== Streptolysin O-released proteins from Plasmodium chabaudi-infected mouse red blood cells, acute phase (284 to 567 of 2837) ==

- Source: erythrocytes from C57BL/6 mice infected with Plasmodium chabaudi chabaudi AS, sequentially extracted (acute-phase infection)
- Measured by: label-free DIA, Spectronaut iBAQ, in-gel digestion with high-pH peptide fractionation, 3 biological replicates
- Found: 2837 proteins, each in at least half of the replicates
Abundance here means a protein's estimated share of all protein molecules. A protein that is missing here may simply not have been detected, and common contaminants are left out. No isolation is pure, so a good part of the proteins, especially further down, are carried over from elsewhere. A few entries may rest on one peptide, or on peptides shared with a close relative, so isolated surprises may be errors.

284. Psmd3, 26S proteasome non-ATPase regulatory subunit 3 from Mus musculus — 0.034%
285. Ube2v1, Ubiquitin-conjugating enzyme E2 variant 1 from Mus musculus — 0.034%, annotated in: nucleus
286. PCHAS_1320700, HSP90 co-chaperone p23, putative from Plasmodium chabaudi — 0.034%
287. Pafah1b1, Platelet-activating factor acetylhydrolase IB subunit beta from Mus musculus — 0.034%, annotated in: cytoplasm and cytoskeleton
288. Psmc4, 26S proteasome regulatory subunit 6B from Mus musculus — 0.034%, annotated in: cytoplasm and nucleus
289. Pkm, Pyruvate kinase PKM from Mus musculus — 0.034%, annotated in: cytoplasm and nucleus
290. PCHAS_0901800, thioredoxin-like mero protein, putative from Plasmodium chabaudi — 0.034%
291. Rpl23a, Large ribosomal subunit protein uL23 from Mus musculus — 0.034%, annotated in: cytoplasm and nucleus
292. Rpl31, Large ribosomal subunit protein eL31 from Mus musculus — 0.034%, annotated in: cytoplasm
293. Adk, Adenosine kinase from Mus musculus — 0.033%, annotated in: nucleus and cytoplasm
294. Cct5, T-complex protein 1 subunit epsilon from Mus musculus — 0.033%, annotated in: cytoplasm and cytoskeleton
295. Aldh9a1, 4-trimethylaminobutyraldehyde dehydrogenase from Mus musculus — 0.033%, annotated in: cytoplasm and cytosol
296. Rps11, Small ribosomal subunit protein uS17 from Mus musculus — 0.033%, annotated in: cytoplasm and nucleus
297. Rpl17, Large ribosomal subunit protein uL22 from Mus musculus — 0.033%, annotated in: cytoplasm
298. Rps17, Small ribosomal subunit protein eS17 from Mus musculus — 0.033%, annotated in: cytoplasm and nucleus
299. Psmd11, 26S proteasome non-ATPase regulatory subunit 11 from Mus musculus — 0.033%
300. Nsfl1c, NSFL1 cofactor p47 from Mus musculus — 0.032%, annotated in: nucleus and Golgi
301. Stx8, Syntaxin-8 from Mus musculus — 0.032%, annotated in: membrane
302. PCHAS_1137300, glideosome-associated connector, putative from Plasmodium chabaudi — 0.032%
303. PCHAS_0830500, high molecular weight rhoptry protein 2, putative from Plasmodium chabaudi — 0.032%
304. Psmc2, 26S proteasome regulatory subunit 7 from Mus musculus — 0.032%, annotated in: cytoplasm
305. Blmh, Bleomycin hydrolase from Mus musculus — 0.032%, annotated in: cytoplasm and cytoplasmic granule
306. Pafah1b2, Platelet-activating factor acetylhydrolase IB subunit alpha2 from Mus musculus — 0.032%, annotated in: cytoplasm
307. Stard10, START domain-containing protein 10 from Mus musculus — 0.032%, annotated in: cell projection and cilium
308. PCHAS_1303600, fam-a protein from Plasmodium chabaudi — 0.031%
309. PCHAS_1353600, MSP7-like protein from Plasmodium chabaudi — 0.031%
310. Txnl1, Thioredoxin-like protein 1 from Mus musculus — 0.031%, annotated in: cytoplasm and nucleus
311. Tspan14, Tetraspanin-14 from Mus musculus — 0.031%, annotated in: cell membrane
312. Uchl3, Ubiquitin carboxyl-terminal hydrolase isozyme L3 from Mus musculus — 0.031%, annotated in: cytoplasm
313. PCHAS_0508200, chromodomain-helicase-DNA-binding protein 1, putative from Plasmodium chabaudi — 0.031%
314. Akr1a1, Aldo-keto reductase family 1 member A1 from Mus musculus — 0.031%, annotated in: cytoplasm and cytosol
315. Nars1, Asparagine--tRNA ligase, cytoplasmic from Mus musculus — 0.031%, annotated in: cytoplasm
316. Glrx3, Glutaredoxin-3 from Mus musculus — 0.031%, annotated in: cytoplasm and cytosol
317. PCHAS_0926900, fam-d protein from Plasmodium chabaudi — 0.031%
318. Nsf, Vesicle-fusing ATPase from Mus musculus — 0.031%, annotated in: cytoplasm
319. Taldo1, Transaldolase from Mus musculus — 0.031%, annotated in: nucleus and cytoplasm
320. PCHAS_1009400, translocon component PTEX150, putative from Plasmodium chabaudi — 0.03%
321. Tagln2, Transgelin-2 from Mus musculus — 0.03%
322. Clns1a, Methylosome subunit pICln from Mus musculus — 0.03%, annotated in: cytoplasm and cytosol
323. Dmtn, Dematin from Mus musculus — 0.03%, annotated in: cytoplasm and cytosol
324. Psmc3, 26S proteasome regulatory subunit 6A from Mus musculus — 0.03%, annotated in: cytoplasm and nucleus
325. Eif2s3x, Eukaryotic translation initiation factor 2 subunit 3, X-linked from Mus musculus — 0.03%, annotated in: cytoplasm and cytosol
326. Tuba4a, Tubulin alpha-4A chain from Mus musculus — 0.03%, annotated in: cytoplasm and cytoskeleton
327. Myl9, Myosin regulatory light polypeptide 9 from Mus musculus — 0.03%, annotated in: cytoplasm and cytoskeleton
328. Cct4, T-complex protein 1 subunit delta from Mus musculus — 0.03%, annotated in: cytoplasm and melanosome
329. PCHAS_1313500, M17 leucyl aminopeptidase, putative from Plasmodium chabaudi — 0.029%
330. PCHAS_1201200, fam-a protein from Plasmodium chabaudi — 0.029%
331. Rpl12, Large ribosomal subunit protein uL11 from Mus musculus — 0.029%, annotated in: cytoplasm
332. PCHAS_0307200, serine repeat antigen 2, putative from Plasmodium chabaudi — 0.029%
333. Atp6v1a, V-type proton ATPase catalytic subunit A from Mus musculus — 0.029%, annotated in: cytoplasm and cytosol
334. Clic1, Chloride intracellular channel protein 1 from Mus musculus — 0.029%, annotated in: nucleus and cytoplasm
335. Rac1, Ras-related C3 botulinum toxin substrate 1 from Mus musculus — 0.028%, annotated in: cell membrane and melanosome
336. PCHAS_1312100, histidine--tRNA ligase, putative from Plasmodium chabaudi — 0.028%
337. PCHAS_1242700, Hsc70-interacting protein, putative from Plasmodium chabaudi — 0.028%
338. Ube2r2, Ubiquitin-conjugating enzyme E2 R2 from Mus musculus — 0.028%
339. PCHAS_0606600, eukaryotic translation initiation factor 3 subunit C, putative from Plasmodium chabaudi — 0.027%
340. Grhpr, Glyoxylate reductase/hydroxypyruvate reductase from Mus musculus — 0.027%
341. Xpo7, Exportin-7 from Mus musculus — 0.027%, annotated in: cytoplasm and nucleus
342. Aldh2, Aldehyde dehydrogenase, mitochondrial from Mus musculus — 0.027%, annotated in: mitochondrion
343. PCHAS_1211600, phosphoglucomutase, putative from Plasmodium chabaudi — 0.027%
344. Tfrc, Transferrin receptor protein 1 from Mus musculus — 0.027%, annotated in: cell membrane and melanosome
345. Psmd2, 26S proteasome non-ATPase regulatory subunit 2 from Mus musculus — 0.027%
346. Gnpda1, Glucosamine-6-phosphate deaminase 1 from Mus musculus — 0.027%, annotated in: cytoplasm
347. Psmc5, 26S proteasome regulatory subunit 8 from Mus musculus — 0.027%, annotated in: cytoplasm and nucleus
348. PCHAS_1011400, Hsp70/Hsp90 organizing protein, putative from Plasmodium chabaudi — 0.027%
349. Ywhah, 14-3-3 protein eta from Mus musculus — 0.027%, annotated in: cytoplasm
350. Capzb, F-actin-capping protein subunit beta from Mus musculus — 0.027%, annotated in: cytoplasm and cytoskeleton
351. Rpl27a, Large ribosomal subunit protein uL15 from Mus musculus — 0.026%, annotated in: cytoplasm
352. PCHAS_1431500, proline--tRNA ligase, putative from Plasmodium chabaudi — 0.026%
353. Gdi1, Rab GDP dissociation inhibitor alpha from Mus musculus — 0.026%, annotated in: cytoplasm and Golgi
354. Txnrd2, Thioredoxin reductase 2, mitochondrial from Mus musculus — 0.026%, annotated in: mitochondrion
355. Fgb, Fibrinogen beta chain from Mus musculus — 0.026%, annotated in: secreted
356. Rpl15, Large ribosomal subunit protein eL15 from Mus musculus — 0.026%, annotated in: cytoplasm
357. Aars1, Alanine--tRNA ligase, cytoplasmic from Mus musculus — 0.026%, annotated in: cytoplasm and nucleus
358. PCHAS_0913000, dipeptidyl aminopeptidase 1, putative from Plasmodium chabaudi — 0.026%
359. Ipo5, Importin-5 from Mus musculus — 0.026%, annotated in: cytoplasm and nucleus
360. PCHAS_1442700, ubiquitin-activating enzyme E1, putative from Plasmodium chabaudi — 0.026%
361. Tpm1, Tropomyosin alpha-1 chain from Mus musculus — 0.026%, annotated in: cytoplasm and cytoskeleton
362. PCHAS_0825000, thioredoxin reductase, putative from Plasmodium chabaudi — 0.026%
363. PCHAS_0625200, fam-a protein from Plasmodium chabaudi — 0.026%
364. Ppa1, Inorganic pyrophosphatase from Mus musculus — 0.026%, annotated in: cytoplasm
365. Rap1a, Ras-related protein Rap-1A from Mus musculus — 0.025%, annotated in: cell membrane and cell junction
366. Eif3f, Eukaryotic translation initiation factor 3 subunit F from Mus musculus — 0.025%, annotated in: cytoplasm
367. Nqo1, NAD(P)H dehydrogenase [quinone] 1 from Mus musculus — 0.025%, annotated in: cytoplasm and cytosol
368. Hars1, Histidine--tRNA ligase, cytoplasmic from Mus musculus — 0.025%, annotated in: cytoplasm
369. Qdpr, Dihydropteridine reductase from Mus musculus — 0.025%
370. Nap1l1, Nucleosome assembly protein 1-like 1 from Mus musculus — 0.025%, annotated in: nucleus and cytoplasm
371. Ube2l3, Ubiquitin-conjugating enzyme E2 L3 from Mus musculus — 0.025%, annotated in: nucleus and cytoplasm
372. Nmral1, NmrA-like family domain-containing protein 1 from Mus musculus — 0.025%, annotated in: cytoplasm and perinuclear region
373. PCHAS_1334300, 26S proteasome regulatory subunit RPN2, putative from Plasmodium chabaudi — 0.025%
374. PCHAS_1402500, cytoadherence linked asexual protein, putative from Plasmodium chabaudi — 0.025%
375. Psmd8, 26S proteasome non-ATPase regulatory subunit 8 from Mus musculus — 0.025%
376. Ctse, Cathepsin E from Mus musculus — 0.025%, annotated in: endosome
377. Rps16, Small ribosomal subunit protein uS9 from Mus musculus — 0.024%, annotated in: cytoplasm and nucleus
378. PCHAS_1353800, MSP7-like protein from Plasmodium chabaudi — 0.024%
379. PCHAS_1401900, fam-a protein from Plasmodium chabaudi — 0.024%
380. Rpl9, Large ribosomal subunit protein uL6 from Mus musculus — 0.024%, annotated in: cytoplasm
381. Tsn, Translin from Mus musculus — 0.023%, annotated in: cytoplasm and nucleus
382. Pdia3, Protein disulfide-isomerase A3 from Mus musculus — 0.023%, annotated in: endoplasmic reticulum and melanosome
383. Pacsin2, Protein kinase C and casein kinase substrate in neurons protein 2 from Mus musculus — 0.023%, annotated in: cytoplasm and cytoskeleton
384. Psmd14, 26S proteasome non-ATPase regulatory subunit 14 from Mus musculus — 0.023%
385. Skp1, S-phase kinase-associated protein 1 from Mus musculus — 0.023%
386. Mapre1, Microtubule-associated protein RP/EB family member 1 from Mus musculus — 0.023%, annotated in: cytoplasm and cytoskeleton
387. Rps2, Small ribosomal subunit protein uS5 from Mus musculus — 0.023%, annotated in: cytoplasm and nucleus
388. PCHAS_1436200, arginine--tRNA ligase, putative from Plasmodium chabaudi — 0.023%
389. Pygm, Glycogen phosphorylase, muscle form from Mus musculus — 0.023%
390. PCHAS_1001500, erythrocyte membrane antigen 1 from Plasmodium chabaudi — 0.023%
391. Got1, Aspartate aminotransferase, cytoplasmic from Mus musculus — 0.023%, annotated in: cytoplasm
392. Usp15, Ubiquitin carboxyl-terminal hydrolase 15 from Mus musculus — 0.023%, annotated in: cytoplasm and nucleus
393. Rps13, Small ribosomal subunit protein uS15 from Mus musculus — 0.023%, annotated in: cytoplasm and nucleus
394. Psmd4, 26S proteasome non-ATPase regulatory subunit 4 from Mus musculus — 0.022%
395. Serbp1, SERPINE1 mRNA-binding protein 1 from Mus musculus — 0.022%, annotated in: cytoplasm and nucleus
396. PC000072.01.0, Adenylosuccinate synthetase from Plasmodium chabaudi — 0.022%, annotated in: cytoplasm
397. Snca, Alpha-synuclein from Mus musculus — 0.022%, annotated in: cytoplasm and membrane
398. PCHAS_0825100, polyadenylate-binding protein 2, putative from Plasmodium chabaudi — 0.022%
399. PCHAS_0100500, fam-a protein from Plasmodium chabaudi — 0.022%
400. Casp3, Caspase-3 from Mus musculus — 0.022%, annotated in: cytoplasm
401. Psmd1, 26S proteasome non-ATPase regulatory subunit 1 from Mus musculus — 0.022%
402. PCHAS_0920700, ethanolamine kinase, putative from Plasmodium chabaudi — 0.022%
403. PCHAS_1447600, protein transport protein SEC13, putative from Plasmodium chabaudi — 0.022%
404. Eif3j1/Eif3j2, Eukaryotic translation initiation factor 3 subunit J-A from Mus musculus — 0.022%, annotated in: cytoplasm
405. PCHAS_0913200, conserved protein, unknown function from Plasmodium chabaudi — 0.022%
406. Pcbp1, Poly(rC)-binding protein 1 from Mus musculus — 0.022%, annotated in: nucleus and cytoplasm
407. PCHAS_1439300, endoplasmin, putative from Plasmodium chabaudi — 0.022%
408. Psmc1, 26S proteasome regulatory subunit 4 from Mus musculus — 0.022%, annotated in: cytoplasm and nucleus
409. Rpl18a, Large ribosomal subunit protein eL20 from Mus musculus — 0.021%, annotated in: cytoplasm
410. Ppm1b, Protein phosphatase 1B from Mus musculus — 0.021%, annotated in: cytoplasm and cytosol
411. PCHAS_0803900, importin-7, putative from Plasmodium chabaudi — 0.021%
412. Tmx1, Thioredoxin-related transmembrane protein 1 from Mus musculus — 0.021%, annotated in: endoplasmic reticulum and mitochondrion
413. PCHAS_0900500, fam-a protein from Plasmodium chabaudi — 0.021%
414. Eif4b, Eukaryotic translation initiation factor 4B from Mus musculus — 0.021%
415. Fga, Fibrinogen alpha chain from Mus musculus — 0.021%, annotated in: secreted
416. PCHAS_0617100, serine--tRNA ligase, putative from Plasmodium chabaudi — 0.021%
417. Actr2, Actin-related protein 2 from Mus musculus — 0.021%, annotated in: cytoplasm and cytoskeleton
418. PCHAS_0713600, tudor staphylococcal nuclease, putative from Plasmodium chabaudi — 0.021%
419. Rpl19, Large ribosomal subunit protein eL19 from Mus musculus — 0.021%, annotated in: cytoplasm
420. Mtnd1, NADH-ubiquinone oxidoreductase chain 1 from Mus musculus — 0.021%, annotated in: mitochondrion
421. Ddi2, Protein DDI1 homolog 2 from Mus musculus — 0.02%, annotated in: cytoplasm and cytosol
422. Gpx4, Phospholipid hydroperoxide glutathione peroxidase GPX4 from Mus musculus — 0.02%, annotated in: mitochondrion and cytoplasm
423. PCHAS_1220900, lysophospholipase, putative from Plasmodium chabaudi — 0.02%
424. Arpc3, Actin-related protein 2/3 complex subunit 3 from Mus musculus — 0.02%, annotated in: cytoplasm and cytoskeleton
425. Rab11a, Ras-related protein Rab-11A from Mus musculus — 0.02%, annotated in: cell membrane and endosome membrane
426. Scrn3, Secernin-3 from Mus musculus — 0.02%
427. Add2, Beta-adducin from Mus musculus — 0.02%, annotated in: cytoplasm and cytoskeleton
428. Vars1, Valine--tRNA ligase from Mus musculus — 0.019%
429. Cap1, Adenylyl cyclase-associated protein 1 from Mus musculus — 0.019%, annotated in: cell membrane
430. Yod1, Ubiquitin thioesterase OTU1 from Mus musculus — 0.019%, annotated in: cytoplasm
431. PCHAS_1460100, ADP-ribosylation factor GTPase-activating protein 1, putative from Plasmodium chabaudi — 0.019%
432. PCHAS_0518800, methionine--tRNA ligase, putative from Plasmodium chabaudi — 0.019%
433. Arpc4, Actin-related protein 2/3 complex subunit 4 from Mus musculus — 0.019%, annotated in: cytoplasm and cytoskeleton
434. Gba2, Non-lysosomal glucosylceramidase from Mus musculus — 0.019%, annotated in: endoplasmic reticulum and Golgi
435. Rps15, Small ribosomal subunit protein uS19 from Mus musculus — 0.019%, annotated in: cytoplasm
436. Ywhaq, 14-3-3 protein theta from Mus musculus — 0.019%, annotated in: cytoplasm
437. PCHAS_1302300, fam-a protein from Plasmodium chabaudi — 0.019%
438. PCHAS_1352300, isoleucine--tRNA ligase, putative from Plasmodium chabaudi — 0.019%
439. Anp32a, Acidic leucine-rich nuclear phosphoprotein 32 family member A from Mus musculus — 0.019%, annotated in: nucleus and cytoplasm
440. Spg7, Mitochondrial inner membrane m-AAA protease component paraplegin from Mus musculus — 0.019%, annotated in: mitochondrion
441. Pabpc1, Polyadenylate-binding protein 1 from Mus musculus — 0.019%, annotated in: cytoplasm and stress granule
442. PCHAS_1302100, fam-a protein from Plasmodium chabaudi — 0.019%
443. Capza1, F-actin-capping protein subunit alpha-1 from Mus musculus — 0.019%, annotated in: cytoplasm and cytoskeleton
444. PCHAS_1021000, peptidyl-prolyl cis-trans isomerase, putative from Plasmodium chabaudi — 0.019%
445. Wdr1, WD repeat-containing protein 1 from Mus musculus — 0.018%, annotated in: cytoplasm and cytoskeleton
446. PCHAS_1223500, 26S proteasome regulatory subunit RPN10, putative from Plasmodium chabaudi — 0.018%
447. PCHAS_1308500, FACT complex subunit SSRP1, putative from Plasmodium chabaudi — 0.018%
448. PCHAS_1369800, thioredoxin-related protein, putative from Plasmodium chabaudi — 0.018%
449. Plek, Pleckstrin from Mus musculus — 0.018%
450. Fdxr, NADPH:adrenodoxin oxidoreductase, mitochondrial from Mus musculus — 0.018%, annotated in: mitochondrion
451. Tpm4, Tropomyosin alpha-4 chain from Mus musculus — 0.018%, annotated in: cytoplasm and cytoskeleton
452. Rars1, Arginine--tRNA ligase, cytoplasmic from Mus musculus — 0.018%, annotated in: cytoplasm and cytosol
453. Gsto1, Glutathione S-transferase omega-1 from Mus musculus — 0.018%, annotated in: cytoplasm and cytosol
454. Nat2, Arylamine N-acetyltransferase 2 from Mus musculus — 0.018%, annotated in: cytoplasm
455. Add1, Alpha-adducin from Mus musculus — 0.018%, annotated in: cytoplasm and cytoskeleton
456. Fh, Fumarate hydratase, mitochondrial from Mus musculus — 0.018%, annotated in: mitochondrion and cytoplasm
457. Rfesd, Rieske domain-containing protein from Mus musculus — 0.018%
458. Ide, Insulin-degrading enzyme from Mus musculus — 0.018%, annotated in: cytoplasm and cytosol
459. PCHAS_0208600, aspartate--tRNA ligase, putative from Plasmodium chabaudi — 0.018%
460. PCHAS_0813300, inhibitor of cysteine proteases, putative from Plasmodium chabaudi — 0.017%
461. Eif3i, Eukaryotic translation initiation factor 3 subunit I from Mus musculus — 0.017%, annotated in: cytoplasm
462. Rps19, Small ribosomal subunit protein eS19 from Mus musculus — 0.017%, annotated in: cytoplasm and nucleus
463. Apoa1, Apolipoprotein A-I from Mus musculus — 0.017%, annotated in: secreted
464. PCHAS_0832100, elongation factor Tu, putative from Plasmodium chabaudi — 0.017%
465. Mri1, Methylthioribose-1-phosphate isomerase from Mus musculus — 0.017%, annotated in: cytoplasm and nucleus
466. PCHAS_1040400, 26S proteasome regulatory subunit RPN6, putative from Plasmodium chabaudi — 0.017%
467. Ganab, Neutral alpha-glucosidase AB from Mus musculus — 0.017%, annotated in: endoplasmic reticulum and Golgi
468. Gmppb, Mannose-1-phosphate guanylyltransferase catalytic subunit beta from Mus musculus — 0.017%, annotated in: cytoplasm
469. Actg1, Actin, cytoplasmic 2 from Mus musculus — 0.017%, annotated in: cytoplasm and cytoskeleton
470. PCHAS_0914500, insulinase, putative from Plasmodium chabaudi — 0.017%
471. Gk, Glycerol kinase from Mus musculus — 0.017%, annotated in: mitochondrion and nucleus
472. PCHAS_0305800, 26S proteasome regulatory subunit RPN1, putative from Plasmodium chabaudi — 0.017%
473. PCHAS_0833400, M18 aspartyl aminopeptidase, putative from Plasmodium chabaudi — 0.017%
474. Spr, Sepiapterin reductase from Mus musculus — 0.017%, annotated in: cytoplasm
475. Fgg, Fibrinogen gamma chain from Mus musculus — 0.017%, annotated in: secreted
476. Impdh2, Inosine-5'-monophosphate dehydrogenase 2 from Mus musculus — 0.017%, annotated in: cytoplasm and nucleus
477. Rnh1, Ribonuclease inhibitor from Mus musculus — 0.017%, annotated in: cytoplasm and nucleus
478. Actr3, Actin-related protein 3 from Mus musculus — 0.017%, annotated in: cytoplasm and cytoskeleton
479. PCHAS_1131400, serine/threonine protein phosphatase 5, putative from Plasmodium chabaudi — 0.017%
480. PCHAS_1370700, fam-a protein from Plasmodium chabaudi — 0.017%
481. PCHAS_1116900, conserved protein, unknown function from Plasmodium chabaudi — 0.017%
482. PCHAS_0519300, conserved Plasmodium protein, unknown function from Plasmodium chabaudi — 0.016%
483. PCHAS_1145400, membrane associated histidine-rich protein 1b, putative from Plasmodium chabaudi — 0.016%
484. Gapvd1, GTPase-activating protein and VPS9 domain-containing protein 1 from Mus musculus — 0.016%, annotated in: membrane and endosome
485. PCHAS_0728300, bifunctional dihydrofolate reductase-thymidylate synthase, putative from Plasmodium chabaudi — 0.016%
486. Alox12, Polyunsaturated fatty acid lipoxygenase ALOX12 from Mus musculus — 0.016%, annotated in: cytoplasm and cytosol
487. Hsp90b1, Endoplasmin from Mus musculus — 0.016%, annotated in: endoplasmic reticulum and sarcoplasmic reticulum lumen
488. Nans, N-acetylneuraminate-9-phosphate synthase from Mus musculus — 0.016%, annotated in: cytoplasm
489. Lancl2, LanC-like protein 2 from Mus musculus — 0.016%, annotated in: nucleus and cytoplasm
490. Pc, Pyruvate carboxylase, mitochondrial from Mus musculus — 0.016%, annotated in: mitochondrion
491. Kars1, Lysine--tRNA ligase from Mus musculus — 0.016%, annotated in: cytoplasm and cytosol
492. Nit2, Omega-amidase NIT2 from Mus musculus — 0.016%, annotated in: cytoplasm
493. PCHAS_0613300, ribonucleoside-diphosphate reductase large subunit, putative from Plasmodium chabaudi — 0.016%
494. PCHAS_0912500, pyridoxine biosynthesis protein PDX2, putative from Plasmodium chabaudi — 0.016%
495. Ola1, Obg-like ATPase 1 from Mus musculus — 0.016%, annotated in: cytoplasm and nucleus
496. PCHAS_1019200, protein arginine N-methyltransferase 1, putative from Plasmodium chabaudi — 0.016%
497. Ttll12, Tubulin--tyrosine ligase-like protein 12 from Mus musculus — 0.016%, annotated in: cytoplasm and midbody
498. Ccndbp1, Cyclin-D1-binding protein 1 from Mus musculus — 0.016%, annotated in: cytoplasm and nucleus
499. Rad23b, UV excision repair protein RAD23 homolog B from Mus musculus — 0.016%, annotated in: nucleus and cytoplasm
500. PCHAS_1464300, conserved protein, unknown function from Plasmodium chabaudi — 0.016%
501. PCHAS_0809400, proteasome activator 28, putative from Plasmodium chabaudi — 0.016%
502. Srm, Spermidine synthase from Mus musculus — 0.016%
503. Eef1b, Elongation factor 1-beta from Mus musculus — 0.016%
504. Cops4, COP9 signalosome complex subunit 4 from Mus musculus — 0.016%, annotated in: cytoplasm and nucleus
505. Ubac1, Ubiquitin-associated domain-containing protein 1 from Mus musculus — 0.015%, annotated in: cytoplasm
506. Eif3b, Eukaryotic translation initiation factor 3 subunit B from Mus musculus — 0.015%, annotated in: cytoplasm and stress granule
507. Eif1ax, Eukaryotic translation initiation factor 1A, X-chromosomal from Mus musculus — 0.015%, annotated in: cytoplasm
508. Rpl13a, Large ribosomal subunit protein uL13 from Mus musculus — 0.015%, annotated in: cytoplasm
509. Cops2, COP9 signalosome complex subunit 2 from Mus musculus — 0.015%, annotated in: cytoplasm and nucleus
510. Gps1, COP9 signalosome complex subunit 1 from Mus musculus — 0.015%, annotated in: cytoplasm and nucleus
511. PCHAS_0113000, cytosolic Fe-S cluster assembly factor NAR1, putative from Plasmodium chabaudi — 0.015%
512. PCHAS_1125000, ATPase, putative from Plasmodium chabaudi — 0.015%
513. Pgam1, Phosphoglycerate mutase 1 from Mus musculus — 0.015%
514. Treml1, Trem-like transcript 1 protein from Mus musculus — 0.015%, annotated in: cell membrane and cytoplasm
515. Psme3, Proteasome activator complex subunit 3 from Mus musculus — 0.015%, annotated in: nucleus and cytoplasm
516. Otub1, Ubiquitin thioesterase OTUB1 from Mus musculus — 0.015%, annotated in: cytoplasm
517. Hnrnpk, Heterogeneous nuclear ribonucleoprotein K from Mus musculus — 0.015%, annotated in: cytoplasm and nucleus
518. PCHAS_1408600, carbamoyl phosphate synthetase, putative from Plasmodium chabaudi — 0.015%
519. PCHAS_0307300, serine repeat antigen 1, putative from Plasmodium chabaudi — 0.015%
520. Rps23, Small ribosomal subunit protein uS12 from Mus musculus — 0.015%, annotated in: cytoplasm and cytosol
521. PCHAS_1101900, merozoite surface protein 8, putative from Plasmodium chabaudi — 0.015%
522. PCHAS_1210800, DNA repair protein RAD23, putative from Plasmodium chabaudi — 0.015%
523. Psmd7, 26S proteasome non-ATPase regulatory subunit 7 from Mus musculus — 0.014%
524. Rsu1, Ras suppressor protein 1 from Mus musculus — 0.014%
525. Pdcd6ip, Programmed cell death 6-interacting protein from Mus musculus — 0.014%, annotated in: cytoplasm and cytosol
526. Serpina1d, Alpha-1-antitrypsin 1-4 from Mus musculus — 0.014%, annotated in: secreted
527. PCHAS_1235100, FoP domain-containing protein, putative from Plasmodium chabaudi — 0.014%
528. Pura, Transcriptional activator protein Pur-alpha from Mus musculus — 0.014%, annotated in: nucleus
529. Atad3a, ATPase family AAA domain-containing protein 3A from Mus musculus — 0.014%, annotated in: mitochondrion
530. PCHAS_0916100, conserved protein, unknown function from Plasmodium chabaudi — 0.014%
531. PCHAS_0827800, glutamine-dependent NAD(+) synthetase, putative from Plasmodium chabaudi — 0.014%
532. Atp5pb, ATP synthase peripheral stalk subunit b, mitochondrial from Mus musculus — 0.014%, annotated in: mitochondrion
533. Eif6, Eukaryotic translation initiation factor 6 from Mus musculus — 0.014%, annotated in: cytoplasm and nucleus
534. Arpc2, Actin-related protein 2/3 complex subunit 2 from Mus musculus — 0.014%, annotated in: cytoplasm and cytoskeleton
535. Atp6v1b2, V-type proton ATPase subunit B, brain isoform from Mus musculus — 0.014%, annotated in: apical cell membrane and melanosome
536. Rpl34, Large ribosomal subunit protein eL34 from Mus musculus — 0.014%, annotated in: cytoplasm and cytosol
537. Rpl28, Large ribosomal subunit protein eL28 from Mus musculus — 0.014%, annotated in: cytoplasm
538. PCHAS_1121200, leucine--tRNA ligase, putative from Plasmodium chabaudi — 0.014%
539. Hspa4l, Heat shock 70 kDa protein 4L from Mus musculus — 0.014%, annotated in: cytoplasm and nucleus
540. PCHAS_1143100, alanine--tRNA ligase, putative from Plasmodium chabaudi — 0.014%
541. Gsr, Glutathione reductase, mitochondrial from Mus musculus — 0.014%, annotated in: mitochondrion and cytoplasm
542. PCHAS_1328900, valine--tRNA ligase, putative from Plasmodium chabaudi — 0.014%
543. Memo1, Protein MEMO1 from Mus musculus — 0.014%
544. Eif3a, Eukaryotic translation initiation factor 3 subunit A from Mus musculus — 0.014%, annotated in: cytoplasm and cytoskeleton
545. Flna, Filamin-A from Mus musculus — 0.014%, annotated in: cytoplasm and cell cortex
546. Xpnpep1, Xaa-Pro aminopeptidase 1 from Mus musculus — 0.014%, annotated in: cytoplasm and cytosol
547. Eif3c, Eukaryotic translation initiation factor 3 subunit C from Mus musculus — 0.014%, annotated in: cytoplasm
548. Ap1b1, AP-1 complex subunit beta-1 from Mus musculus — 0.014%, annotated in: cytoplasmic vesicle and clathrin-coated vesicle membrane
549. Ppid, Peptidyl-prolyl cis-trans isomerase D from Mus musculus — 0.014%, annotated in: cytoplasm and nucleus
550. Eif4e, Eukaryotic translation initiation factor 4E from Mus musculus — 0.014%, annotated in: cytoplasm and p-body
551. Pgm2, Phosphopentomutase from Mus musculus — 0.013%, annotated in: cytoplasm and cytosol
552. Mpst, 3-mercaptopyruvate sulfurtransferase from Mus musculus — 0.013%, annotated in: cytoplasm and mitochondrion
553. Nt5c, 5'(3')-deoxyribonucleotidase, cytosolic type from Mus musculus — 0.013%, annotated in: cytoplasm
554. PCHAS_1101100, rhoptry-associated protein 2/3, putative from Plasmodium chabaudi — 0.013%
555. Ppp1cc, Serine/threonine-protein phosphatase PP1-gamma catalytic subunit from Mus musculus — 0.013%, annotated in: cytoplasm and nucleus
556. Uchl5, Ubiquitin carboxyl-terminal hydrolase isozyme L5 from Mus musculus — 0.013%, annotated in: cytoplasm and nucleus
557. Cops6, COP9 signalosome complex subunit 6 from Mus musculus — 0.013%, annotated in: cytoplasm and nucleus
558. Cops8, COP9 signalosome complex subunit 8 from Mus musculus — 0.013%, annotated in: cytoplasm and nucleus
559. Ppp6c, Serine/threonine-protein phosphatase 6 catalytic subunit from Mus musculus — 0.013%, annotated in: mitochondrion and cytoplasm
560. PCHAS_1304800, vacuole membrane protein 1, putative from Plasmodium chabaudi — 0.013%
561. Hprt1, Hypoxanthine-guanine phosphoribosyltransferase from Mus musculus — 0.013%, annotated in: cytoplasm
562. Cndp2, Cytosolic non-specific dipeptidase from Mus musculus — 0.013%, annotated in: cytoplasm
563. Eif3l, Eukaryotic translation initiation factor 3 subunit L from Mus musculus — 0.013%, annotated in: cytoplasm
564. PCHAS_1232800, FACT complex subunit SPT16, putative from Plasmodium chabaudi — 0.013%
565. Ube2h, Ubiquitin-conjugating enzyme E2 H from Mus musculus — 0.013%
566. Ppib, Peptidyl-prolyl cis-trans isomerase B from Mus musculus — 0.013%, annotated in: endoplasmic reticulum and melanosome
567. Anxa5, Annexin A5 from Mus musculus — 0.013%